== MAPK1, Mitogen-activated protein kinase 1, Homo sapiens (entries 1 to 253 of 1269) ==

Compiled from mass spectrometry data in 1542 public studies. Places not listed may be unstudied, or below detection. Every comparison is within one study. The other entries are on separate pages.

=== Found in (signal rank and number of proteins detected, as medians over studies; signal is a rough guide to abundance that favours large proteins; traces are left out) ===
- dentate gyrus: #100 of 4900 (1 study)
- perirhinal cortex: #110 of 4900 (1 study)
- premotor cortex: #110 of 3700 (1 study)
- differentiated neurons: #100 of 3200 (1 study)
- brain: #130 of 4700 (5 studies, 110 to 280)
- olfactory bulb: #120 of 3000 (2 studies, 87 to 150)
- CA1 region of hippocampus: #160 of 5300 (1 study)
- entorhinal cortex: #170 of 4800 (1 study)
- IMR-90 cells: #220 of 7500 (1 study)
- hippocampus: #170 of 4100 (4 studies, 110 to 450)
- temporal cortex: #180 of 4800 (2 studies, 120 to 240)
- LGG275 astrocytoma cells: #190 of 5300 (1 study)
- glioblastoma tumor: #150 of 3100 (1 study)
- middle temporal gyrus: #150 of 3200 (1 study)
- hippocampal graft (Homo sapiens with Mus musculus): #240 of 7600 (1 study)
- amygdala: #120 of 1700 (1 study)
- medulla oblongata: #160 of 2900 (1 study)
- brainstem: #190 of 4000 (1 study)
- temporal lobe: #190 of 3800 (1 study)
- endothelial colony forming cells: #280 of 8300 (1 study)
- frontal cortex: #190 of 3500 (6 studies, 91 to 280)
- Purkinje cells: #190 of 3400 (1 study)
- high-grade glioma: #200 of 3500 (2 studies, 150 to 240)
- LX-2 cells: #290 of 7300 (2 studies, 220 to 370)
- synovial fibroblasts: #280 of 6000 (1 study)
- cerebellum: #220 of 3700 (5 studies, 180 to 320)
- gastric tumor tissue: #140 of 1500 (1 study)
- gastric tumor tissue immune cells: #160 of 1600 (1 study)
- HLE-B3 cells: #280 of 4600 (1 study)
- substantia nigra: #240 of 3200 (4 studies, 130 to 330)
- cerebral cortex: #290 of 4600 (6 studies, 140 to 400)
- SK-MEL-28 cells: #360 of 7000 (2 studies, 240 to 480)
- ReN-derived astrocytes: #220 of 2300 (1 study)
- gingival fibroblasts (Homo sapiens with Human alphaherpesvirus 1): #330 of 5200 (1 study)
- MNT-1 cells: #350 of 5800 (2 studies, 310 to 390)
- sensorimotor cortex: #260 of 3200 (1 study)
- HFF-1 cells (Homo sapiens with Monkeypox virus): #260 of 3000 (1 study)
- prefrontal cortex: #190 of 1600 (3 studies, 130 to 400)
- white matter: #210 of 2000 (6 studies, 130 to 590)
- dorsolateral prefrontal cortex: #250 of 2800 (1 study)
- HFFF2 cells: #390 of 6700 (1 study)
- monocyte-derived dendritic cells: #220 of 2100 (1 study)
- neuroepithelial stem cells: #280 of 3200 (1 study)
- limbal epithelial stem cells: #310 of 4100 (1 study)
- parietal cortex: #300 of 3700 (1 study)
- dental pulp stem cells: #330 of 4400 (1 study)
- brain parenchyma: #120 of 570 (1 study)
- bronchial epithelial cells (Homo sapiens with Severe acute respiratory syndrome coronavirus 2): #370 of 5400 (1 study)
- memory T cells: #390 of 5500 (1 study)
- brain organoids (Homo sapiens with Oropouche virus): #380 of 5200 (1 study)
- retina: #330 of 4100 (2 studies, 280 to 380)
- craniopharyngioma: #320 of 3600 (1 study)
- ventricular zone: #270 of 2600 (1 study)
- colon goblet cells: #440 of 6800 (1 study)
- AC16 cells: #440 of 6500 (2 studies, 390 to 480)
- H460 cells: #440 of 6500 (1 study)
- kidney tubular epithelial cells: #520 of 9200 (1 study)
- lentoid bodies: #510 of 8700 (1 study)
- glioblastoma: #320 of 3400 (8 studies, middle half 290 to 820)
- bronchial epithelial cells (Homo sapiens with Severe acute respiratory syndrome-related coronavirus): #400 of 5400 (1 study)
- brain capillary: #110 of 390 (1 study)
- QBI-293 cells: #460 of 7000 (1 study)
- monocytes (Homo sapiens with Zika virus): #300 of 2800 (1 study)
- SiHa cells (Homo sapiens with Human papillomavirus type 16): #350 of 3900 (1 study)
- aortic smooth muscle cells: #410 of 5300 (1 study)
- K562 cells: #440 of 5900 (23 studies, middle half 340 to 540)
- iPSC-derived midbrain dopaminergic neurons: #470 of 6800 (2 studies, 430 to 510)
- kidney endothelial cells: #530 of 8500 (1 study)
- HepAD38 cells: #380 of 4400 (1 study)
- medulloblastoma tumor: #520 of 8300 (1 study)
- occipital cortex: #360 of 3800 (1 study)
- hepatic progenitor cells: #340 of 3400 (1 study)
- synovial membrane: #490 of 7000 (1 study)
- TT cells: #530 of 8100 (1 study)
- cortical organoids: #410 of 4800 (5 studies, 350 to 740)
- lung endothelial cells: #540 of 8500 (1 study)
- CaOV3 cells: #420 of 5000 (1 study)
- WM239A cells: #510 of 7200 (1 study)
- hepatocyte-like cells: #350 of 3300 (1 study)
- iPSC-derived cortical neurons: #460 of 5500 (2 studies, 320 to 590)
- brain endothelial cells: #580 of 8500 (1 study)
- macrophages: #380 of 3600 (2 studies, 230 to 520)
- intestine: #320 of 2600 (1 study)
- iris: #330 of 2800 (1 study)
- iPSC-derived astrocytes (Homo sapiens with JC polyomavirus): #550 of 7600 (1 study)
- cardiac endothelial cells: #580 of 8400 (1 study)
- naive T cells: #470 of 5400 (1 study)
- chronic lymphocytic leukemia cells: #390 of 3800 (3 studies, 340 to 650)
- neutrophils: #340 of 2900 (5 studies, 170 to 1400)
- cerebral organoids: #470 of 5400 (9 studies, middle half 460 to 730)
- dermis: #330 of 2500 (2 studies, 300 to 350)
- gastric tumor stroma: #260 of 1500 (1 study)
- intermediate monocytes: #420 of 4100 (1 study)
- osteoblasts: #550 of 7100 (1 study)
- blood outgrowth endothelial cells: #600 of 8300 (1 study)
- Ewing sarcoma cells: #560 of 7300 (1 study)
- DAOY cells: #510 of 5900 (2 studies, 170 to 860)
- thyroid gland: #420 of 4000 (3 studies, 350 to 1100)
- neural stem cells: #610 of 8400 (2 studies, 550 to 680)
- liver sinusoidal endothelial cells: #560 of 6800 (1 study)
- liver endothelial cells: #620 of 8400 (1 study)
- RERF-LC-KJ cells: #380 of 3300 (1 study)
- Huh7 xenograft tumor (Homo sapiens with Mus musculus): #450 of 4400 (1 study)
- COR-L24 cells: #620 of 8500 (1 study)
- iPSC-derived microglia: #470 of 4800 (4 studies, 370 to 590)
- HFFF2 cells (Homo sapiens with Human betaherpesvirus 5): #560 of 6800 (1 study)
- OE19 cells: #390 of 3200 (1 study)
- cerebral arteries: #140 of 430 (1 study)
- thoracic aorta: #560 of 6800 (1 study)
- cerebellar white matter: #210 of 890 (1 study)
- melanoma: #590 of 7300 (3 studies, 550 to 770)
- aortic valve: #430 of 3800 (1 study)
- mature monocyte-derived dendritic cells (Homo sapiens with human herpesvirus 1): #430 of 3800 (1 study)
- coronary artery smooth muscle cells: #420 of 3600 (2 studies, 370 to 470)
- bronchial epithelial cells: #420 of 3600 (2 studies, 400 to 440)
- infrarenal aorta: #340 of 2300 (1 study)
- glioma stem cells: #590 of 7000 (3 studies, 460 to 810)
- cortical plate: #360 of 2600 (1 study)
- mesangial cells: #590 of 6800 (1 study)
- mature monocyte-derived dendritic cells: #440 of 3800 (1 study)
- bone marrow mesenchymal stromal cells: #500 of 4800 (2 studies, 340 to 660)
- T2 cells: #490 of 4700 (1 study)
- skin mast cells: #390 of 2900 (1 study)
- microglia: #620 of 7200 (1 study)
- meninges: #380 of 2800 (2 studies, 180 to 590)
- CHP-212 cells: #320 of 1900 (1 study)
- myoblasts (Homo sapiens with Zika virus): #420 of 3300 (1 study)
- MRC-5 cells (Homo sapiens with Simian adenovirus Y25 with Severe acute respiratory syndrome coronavirus 2): #570 of 5900 (1 study)
- transplanted colon organoids: #510 of 4700 (1 study)
- aortic endothelial cells: #580 of 6100 (2 studies, 520 to 640)
- pancreatic tumor: #650 of 7600 (3 studies, 610 to 890)
- differentiated neural progenitor cells: #570 of 5900 (1 study)
- organotypic epidermis: #610 of 6700 (1 study)
- ocular surface: #300 of 1600 (1 study)
- pluripotent stem cell-derived neurons: #480 of 4100 (1 study)
- low-density neutrophils: #430 of 3200 (1 study)
- GP2d cells: #600 of 6200 (1 study)
- IGROV1 cells: #560 of 5200 (1 study)
- monocyte-derived mature dendritic cells: #480 of 3900 (1 study)
- Hs68 cells: #260 of 1200 (1 study)
- honeycomb cyst airway: #460 of 3500 (1 study)
- SK-OV-3 cells: #510 of 4400 (4 studies, 360 to 790)
- K029A cells: #630 of 6600 (1 study)
- monocyte-derived mature dendritic cells (Homo sapiens with Human alphaherpesvirus 1): #480 of 3900 (1 study)
- pheochromocytoma cells: #470 of 3600 (1 study)
- SKM-1 cells: #600 of 6000 (1 study)
- 92-1 cells: #420 of 2900 (1 study)
- trophectoderm-like cells: #730 of 8600 (1 study)
- subplate: #230 of 830 (1 study)
- iPSC-derived myoblasts: #600 of 5700 (1 study)
- iPSC-derived macrophages: #530 of 4500 (4 studies, 430 to 1000)
- meibomian gland carcinoma cells: #490 of 3800 (1 study)
- cerebellar cortex: #270 of 1100 (2 studies, 250 to 290)
- glomerulus: #320 of 1600 (6 studies, 310 to 440)
- cardiac fibroblasts: #450 of 3200 (2 studies, 290 to 620)
- iPSC-derived astrocytes: #660 of 6800 (4 studies, 280 to 930)
- WI-38 cells: #400 of 2500 (1 study)
- motor cortex: #450 of 3000 (1 study)
- ovarian tumor: #690 of 7300 (3 studies, 490 to 720)
- carotid atherosclerotic plaque: #450 of 3000 (2 studies, 270 to 630)
- gingival crevicular fluid (Homo sapiens with microbial community): #400 of 2500 (1 study)
- Mast97 cells: #760 of 8700 (1 study)
- spinal cord: #240 of 820 (1 study)
- Burkitt lymphoma tumor: #570 of 4900 (1 study)
- U2OS cells: #610 of 5400 (17 studies, middle half 460 to 840)
- skin organoid epidermis: #700 of 7100 (1 study)
- HUVEC: #650 of 6000 (7 studies, 540 to 1100)
- KURAMOCHI cells: #600 of 5100 (1 study)
- mammary xenograft tumor (Homo sapiens with Mus musculus): #760 of 8100 (1 study)
- SKOV3-IP1 cells: #680 of 6300 (1 study)
- monocyte-derived mature dendritic cells (Homo sapiens with Human alphaherpesvirus 2): #530 of 3900 (1 study)
- blood neutrophils: #530 of 3800 (9 studies, middle half 500 to 530)
- Tig120 fibroblasts: #500 of 3500 (1 study)
- NCI-H660 cells: #830 of 9500 (1 study)
- conventional CD4+ T cells: #470 of 3000 (1 study)
- CD3+ T cells: #480 of 3100 (1 study)
- alveoli: #320 of 1400 (1 study)
- HepG2 cells: #660 of 5800 (21 studies, middle half 510 to 1000)
- epithelium overlying fibroblastic foci: #440 of 2500 (1 study)
- podocytes: #450 of 2700 (2 studies, 430 to 460)
- SNU-423 cells: #710 of 6600 (1 study)
- mature monocyte-derived dendritic cells (Homo sapiens with human herpesvirus 2): #540 of 3800 (1 study)
- hematopoietic stem cells: #520 of 3500 (1 study)
- EGI-1 cells: #670 of 5800 (1 study)
- brain microvascular endothelial cells: #610 of 4900 (5 studies, 560 to 930)
- SEM cells: #800 of 8100 (1 study)
- HGEK-16 gingival keratinocytes (Homo sapiens with Aggregatibacter actinomycetemcomitans): #510 of 3300 (1 study)
- VL-17A cells: #690 of 6100 (1 study)
- HGEK-16 gingival keratinocytes (Homo sapiens with Aggregatibacter aphrophilus): #510 of 3300 (1 study)
- glomeruli: #350 of 1600 (3 studies, 190 to 500)
- kidney tubulointerstitium: #730 of 6800 (1 study)
- RD cells (Homo sapiens with Enterovirus A71): #450 of 2600 (1 study)
- small airway: #460 of 2600 (1 study)
- HGEK-16 gingival keratinocytes (Homo sapiens with Aggregatibacter aphrophilus with Aggregatibacter actinomycetemcomitans): #510 of 3300 (1 study)
- A431/CCKBR cells: #530 of 3500 (1 study)
- NALM-6 cells: #810 of 8100 (1 study)
- HEK293A cells: #600 of 4400 (1 study)
- KCNR cells: #840 of 8700 (1 study)
- Huh-7 Lunet cells: #470 of 2700 (1 study)
- 293T cells: #660 of 5400 (2 studies, 560 to 760)
- HGEK-16 gingival keratinocytes: #500 of 3100 (1 study)
- ARPE-19 cells: #730 of 6600 (2 studies, 570 to 890)
- GAMG cells: #760 of 7000 (2 studies, 540 to 980)
- H1299 cells: #780 of 7300 (3 studies, 610 to 1900)
- CD8+ CAR-T cells: #720 of 6400 (1 study)
- MAST109 cells: #850 of 8700 (1 study)
- 293T cells (Homo sapiens with Severe acute respiratory syndrome coronavirus 2): #790 of 7600 (1 study)
- NIH:OVCAR-3 cells: #640 of 4900 (1 study)
- HPNE cells: #640 of 4900 (1 study)
- OPM-2 cells: #830 of 8100 (1 study)
- HCCLM3 cells: #700 of 5800 (1 study)
- OMM2.3 cells: #530 of 3300 (1 study)
- induced hepatocytes: #710 of 5900 (1 study)
- HFF-1 cells: #640 of 4700 (4 studies, 250 to 730)
- ovary: #560 of 3600 (2 studies, 340 to 780)
- dermal fibroblasts: #680 of 5300 (10 studies, middle half 510 to 850)
- epidermal keratinocytes: #470 of 2500 (2 studies, 270 to 660)
- colon mucosa: #570 of 3700 (4 studies, 500 to 830)
- vertebra: #710 of 5700 (1 study)
- iPSC-derived neuronal cells: #820 of 7600 (1 study)
- iPSC-derived dopaminergic neurons: #880 of 8800 (1 study)
- myoblasts: #490 of 2700 (2 studies, 430 to 540)
- bone marrow stromal cells: #500 of 2800 (2 studies, 300 to 700)
- UPMD2 cells: #530 of 3200 (1 study)
- umbilical vein endothelial cells: #610 of 4100 (6 studies, 430 to 1200)
- OCI-AML2 cells: #680 of 5200 (2 studies, 490 to 880)
- osteosarcoma cells: #800 of 7100 (1 study)
- exocrine pancreas: #720 of 5800 (2 studies, 700 to 740)
- mitral valve: #520 of 3000 (1 study)
- ES-2 cells: #660 of 4800 (1 study)
- HFFF-TERT fibroblasts (Homo sapiens with human cytomegalovirus): #720 of 5800 (1 study)
- RD cells: #840 of 7700 (2 studies, 740 to 940)
- medial ganglionic eminence: #260 of 760 (1 study)
- LS1034 cells: #850 of 7900 (1 study)
- HUVEC-CS cells: #740 of 5900 (1 study)
- HMEC-1 cells: #560 of 3300 (1 study)
- medulloblastoma: #840 of 7700 (2 studies, 510 to 1200)
- A431 cells: #760 of 6200 (4 studies, 400 to 1500)
- retinal pigment epithelium: #820 of 7100 (1 study)
- pancreatic neuroendocrine neoplasm: #810 of 7000 (1 study)
- dermal lymphatic endothelial cells: #660 of 4600 (1 study)
- articular chondrocytes: #610 of 4000 (2 studies, 470 to 750)
- HaCaT cells (Homo sapiens with Human alphaherpesvirus 1): #740 of 5800 (1 study)
- skin-derived mast cells: #620 of 4100 (1 study)
- melanoma tumor: #510 of 2700 (1 study)
- N/TERT keratinocytes: #670 of 4700 (1 study)
- OECM-1 cells: #800 of 6700 (1 study)
- blood platelets: #500 of 2600 (4 studies, 450 to 530)
- stem cell-derived cardiomyocyte aggregates: #620 of 4000 (1 study)
- skin tumor: #790 of 6500 (1 study)
- Flp-In 293 cells: #860 of 7700 (1 study)
- hTERT RPE-1 cells: #830 of 7100 (3 studies, 810 to 1500)
- KM12C cells: #810 of 6800 (1 study)